**Danio rerio helz – Probable helicase with zinc finger domain [Q6NYU2]**

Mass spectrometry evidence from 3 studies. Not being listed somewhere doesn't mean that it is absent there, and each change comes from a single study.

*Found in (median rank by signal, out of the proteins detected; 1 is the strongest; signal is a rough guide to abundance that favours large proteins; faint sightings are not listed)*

embryo — no. 1300 of 7700 (1 study)
larval trunk — no. 3200 of 6800 (1 study)
ventricle — no. 2900 of 5000 (1 study)
atrium — no. 3300 of 5300 (1 study)